**EGM_00849, GCS light chain in Macaca fascicularis**

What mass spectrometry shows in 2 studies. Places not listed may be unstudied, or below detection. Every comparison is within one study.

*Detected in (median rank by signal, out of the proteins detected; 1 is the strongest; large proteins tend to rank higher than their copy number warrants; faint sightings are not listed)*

* liver	#1100 of 4300 (1 study)
* spinal cord	#1600 of 5200 (1 study)
* cerebral cortex	#2800 of 5300 (1 study)